Rbm4, RNA-binding protein 4 in Mus musculus

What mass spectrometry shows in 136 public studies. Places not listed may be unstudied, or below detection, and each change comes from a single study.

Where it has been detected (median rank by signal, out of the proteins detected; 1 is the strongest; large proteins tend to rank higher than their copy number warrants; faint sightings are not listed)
- immortalized macrophages: no. 700 of 4900 (1 study)
- blood progenitor cells: no. 1100 of 8300 (1 study)
- orthotopic ovarian tumor: no. 400 of 930 (1 study)
- neocortex: no. 1000 of 5100 (1 study)
- spinal cord stem cell cultures: no. 1500 of 4900 (1 study)
- cortical projection neurons: no. 800 of 1400 (1 study)
- retinal progenitor cells: no. 1500 of 4700 (1 study)
- cortical GFP-negative cells: no. 1500 of 4700 (1 study)
- marginal zone B cells: no. 1700 of 4900 (1 study)
- splenic marginal zone B cells: no. 1700 of 4900 (1 study)
- head: no. 1800 of 5800 (1 study)
- bEnd.3 cells: no. 1800 of 5600 (1 study)
- B cells: no. 1700 of 4700 (2 studies, 1300 to 2100)
- lymph node T cells: no. 2100 of 7000 (1 study)
- spleen B cells: no. 2000 of 5900 (2 studies, 1800 to 2100)
- CD4+ T cells: no. 2000 of 6100 (3 studies, 2000 to 2200)
- embryo: no. 2100 of 5700 (1 study)
- mIMCD3 cells: no. 2100 of 5400 (1 study)
- hematopoietic progenitor cells: no. 2300 of 6600 (1 study)
- MutuDC cells: no. 2300 of 6400 (1 study)
- neural progenitor cells: no. 1400 of 2400 (1 study)
- NCU10K cells: no. 1800 of 3600 (1 study)
- podocytes: no. 2700 of 7400 (1 study)
- spleen T cells: no. 1800 of 3300 (1 study)
- retina: no. 2500 of 6300 (2 studies, 2100 to 3000)
- cortical neurons: no. 2400 of 5800 (2 studies, 1800 to 3100)
- tail tendon: no. 1600 of 2300 (1 study)
- small cell lung cancer cells: no. 2500 of 5700 (1 study)
- Th2 cells: no. 2800 of 7200 (1 study)
- NIH-3T3 cells: no. 2800 of 6800 (1 study)
- pancreatic cancer organoids: no. 2400 of 5100 (1 study)
- neural stem cells: no. 2100 of 4000 (3 studies, 1800 to 6200)
- cytotoxic T cells: no. 2800 of 6700 (4 studies, 2500 to 3000)
- cortical cultures: no. 2200 of 4200 (1 study)
- glomerular endothelial cells: no. 2200 of 4000 (1 study)
- immortalized bone marrow-derived macrophages: no. 2300 of 4400 (1 study)
- mesangial cells: no. 2000 of 3500 (1 study)
- kidney: no. 3100 of 8100 (4 studies, 360 to 3700)
- hepatocytes: no. 3100 of 7700 (2 studies, 2700 to 3400)
- cortical cultures (Mus musculus with Human alphaherpesvirus 1): no. 2300 of 4100 (1 study)
- ovary: no. 3000 of 6900 (2 studies, 2000 to 4000)
- T cells: no. 3000 of 6800 (2 studies, 2800 to 3200)
- brain endothelial cells: no. 3100 of 7200 (1 study)
- CD8+ T cells: no. 3100 of 6800 (4 studies, 2400 to 3400)
- lung tumor: no. 2500 of 4400 (1 study)
- fibroblasts: no. 2600 of 4800 (1 study)
- lung: no. 3300 of 7500 (2 studies, 3100 to 3500)
- preMegE bone marrow progenitors: no. 2600 of 4200 (1 study)
- heart: no. 3100 of 6000 (2 studies, 2500 to 3800)
- microglia: no. 3400 of 7200 (4 studies, 2700 to 4800)
- liver: no. 3200 of 6400 (13 studies, middle half 3000 to 3900)
- naive CD8+ T cells: no. 2600 of 4300 (1 study)
- embryonic fibroblasts: no. 3400 of 6800 (9 studies, middle half 2200 to 3600)
- embryonic stem cells: no. 3200 of 6100 (11 studies, middle half 2300 to 3700)
- BV-2 cells: no. 3500 of 7100 (2 studies, 3000 to 3900)
- bone marrow-derived macrophages: no. 3600 of 7800 (1 study)
- intestine: no. 3700 of 7800 (2 studies, 2500 to 4900)
- spermatogonia: no. 3300 of 5900 (2 studies, 2000 to 4600)
- colon epithelium (Mus musculus with Citrobacter rodentium): no. 3400 of 6300 (1 study)
- preCFU-E bone marrow progenitors: no. 2900 of 4400 (1 study)
- thymus: no. 3300 of 5700 (2 studies, 2100 to 4400)
- pancreatic islets: no. 3700 of 7000 (2 studies, 2300 to 5200)
- Paneth cells (Mus musculus with Salmonella enterica): no. 3000 of 4600 (1 study)
- Paneth cells: no. 3000 of 4600 (1 study)
- Neuro-2a cells: no. 3400 of 5500 (2 studies, 2300 to 4400)
- cortical neurons (Mus musculus with West Nile virus): no. 3200 of 4800 (1 study)
- tenocytes: no. 3600 of 6200 (1 study)
- natural killer cells: no. 3200 of 4600 (1 study)
- colon epithelial cells: no. 4000 of 7300 (2 studies, 4000 to 4100)
- brain: no. 4100 of 7600 (4 studies, 2300 to 4800)
- gastruloids: no. 3400 of 5000 (1 study)
- γδT17 cells: no. 3700 of 6100 (1 study)
- spermatocytes: no. 4000 of 7000 (1 study)
- peritoneal macrophages: no. 4000 of 6800 (1 study)
- kidney tubules: no. 3800 of 6100 (2 studies, 3300 to 4300)
- pancreas: no. 4400 of 7900 (1 study)
- splenic red pulp macrophages: no. 4000 of 6400 (1 study)
- mast cells: no. 4000 of 6600 (1 study)
- spinal cord macrophages: no. 4600 of 8400 (1 study)
- cerebral cortex: no. 4800 of 8600 (1 study)
- hippocampus: no. 4600 of 7300 (1 study)
- glomeruli: no. 5300 of 9700 (1 study)
- IMG microglial cells: no. 5200 of 8100 (1 study)
- cultured microglia: no. 4900 of 7000 (1 study)
- spleen: no. 5300 of 8100 (3 studies, 2900 to 5600)
- colon: no. 5900 of 9400 (2 studies, 4900 to 6800)

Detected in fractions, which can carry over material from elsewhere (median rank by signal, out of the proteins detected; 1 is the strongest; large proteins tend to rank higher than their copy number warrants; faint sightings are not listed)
- brain, nucleus: no. 300 of 3100 (1 study)
- liver, nucleus: no. 400 of 2800 (1 study)
- brain, pericentric heterochromatin: no. 450 of 2800 (1 study)
- liver, pericentric heterochromatin: no. 440 of 2100 (1 study)
- early differentiated embryonic stem cells, chromatin: no. 1200 of 4200 (1 study)

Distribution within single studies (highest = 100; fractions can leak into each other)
- microglia 100, BV-2 cells 42, cultured microglia 20
- dorsal spinal cord 100, sciatic nerve 39, paw skin 23, dorsal root ganglion 22

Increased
- activated vs naive, in primary B cells from mouse lymph nodes: 1.5× (n=3)
- DSS colitis day 80 vs healthy, in decellularized extracellular matrix of colon from mice: 2.9× (n=5)
- 48 h of epiblast-like cell induction vs untreated, in mouse embryonic stem cells (E14TG2a) differentiated towards epiblast-like cells: 1.7× (n=4)
- 72 h of epiblast-like cell induction vs untreated, in mouse embryonic stem cells (E14TG2a) differentiated towards epiblast-like cells: 2× (n=4)
- XO vs XX wild type, in female 1.8 XX mouse embryonic stem cells: 1.6× (n=6)
- 72 h vs 0 h, in mouse embryonic stem cell-derived gastruloids: 2× (n=3)
- 96 h vs 0 h, in mouse embryonic stem cell-derived gastruloids: 2.4× (n=3)
- 120 h vs 0 h, in mouse embryonic stem cell-derived gastruloids: 2.3× (n=3)
- 48 h vs 0 h, in mouse embryonic stem cell-derived gastruloids: 1.9× (n=3)
- Pam3CSK4 priming then transfected lipid IVa vs untreated, in immortalized bone-marrow-derived macrophages from mice: 2.7× (n=3)
- C26 tumour-bearing cachexia vs PBS control, both vehicle-treated, in liver of adult male CD2F1 mice: 1.6× (n=4)
- IL-4 and IL-33 vs untreated, in cultured primary mouse mast cells: 1.5× (n=4)
- E15.5 vs E14, in neocortex lysate of CD-1 mice: 1.7× (n=3)
- E17 vs E15.5, in polysome fraction from neocortex of CD-1 mice: 3.1× (n=3)

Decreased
- methyl beta-cyclodextrin (6 h) vs vehicle, in membrane fraction of bone marrow cells from INR leukemic mice cultured ex vivo: 1.9× (n=3)
- 4 weeks vs 1 week of age, in brain of C57BL/6J mice: 2.5× (n=9)
- 4 weeks vs 1 week of age, in kidney of C57BL/6J mice: 1.8× (n=10)
- zygotene vs leptotene spermatocytes, in sorted male germ cells from mouse testis: 2.9× (n=3)

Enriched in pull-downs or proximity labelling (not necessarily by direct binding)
- UV cross-linked vs non-cross-linked, R6/2 model, in RNA-bound peptides from brain cells of 12-week-old wild-type and R6/2 Huntington's disease model mice: 9.8× (n=5)
- EU-labelled vs no-EU control, 2 h of NANOG degradation, in EU-RNA click-chemistry pull-downs from mouse embryonic stem cells: 5× (n=3)
- EU-labelled vs no-EU control, 6 h of NANOG degradation, in EU-RNA click-chemistry pull-downs from mouse embryonic stem cells: 4.8× (n=3)
- CLOCK pull-down vs IgG control, ZT7, in chromatin immunoprecipitates from formaldehyde-crosslinked liver of C57BL/6N mice: 5.7× (n=4)
- BMAL1 pull-down vs IgG control, ZT7, in chromatin immunoprecipitates from formaldehyde-crosslinked lung of C57BL/6N mice: quantified only in BMAL1 ZT7 (n=3)
- 5'tRF-Glu(CTC) mimic pull-down vs scrambled RNA pull-down, in RNA pull-downs from mouse MIN6 insulinoma cells: 6.6× (n=4)
- wild-type SFPQ pull-down vs empty vector, in co-immunoprecipitations from mouse N2A cells expressing HA-tagged human SFPQ variants or empty vector: 2.1× (n=4)
- altSFPQ pull-down vs empty vector, in co-immunoprecipitations from mouse N2A cells expressing HA-tagged human SFPQ variants or empty vector: 2.5× (n=4)
- NLS-truncated SFPQ pull-down vs empty vector, in co-immunoprecipitations from mouse N2A cells expressing HA-tagged human SFPQ variants or empty vector: 2.2× (n=4)

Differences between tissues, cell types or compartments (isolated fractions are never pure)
- GFP-positive interneurons vs GFP-negative cells, both sham, in Mus musculus: 1.9× higher (n=6)
- dorsal spinal cord vs dorsal root ganglia, in Mus musculus: 4.7× higher (n=6)
- BFP-positive vs reporter-negative cells, in FACS-sorted cells from mouse embryonic stem cell-derived gastruloids: 2.4× lower (n=3)
- liver vs brain, in Mus musculus: 1.3× higher (n=2)
- nucleus vs whole cell input, in mouse neural stem cells: 1.7× higher (n=4)
- nucleus vs cytosol, in mouse neural stem cells: 2.2× higher (n=4)
- TIS vs parental cell lysate, in Mus musculus T-cell blasts: 3.3× higher (n=3)
- thymus vs spleen, in Mus musculus: 1.5× higher (n=3)

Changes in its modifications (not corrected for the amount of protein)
- S86 phosphorylation (Q8C7Q4): p38a deletion (4-hydroxytamoxifen) vs ethanol vehicle, in mouse mammary tumour cells with a conditional p38a (Mapk14) allele, SILAC-labelled cultures, phosphopeptide-enriched: 1.5× higher (n=7)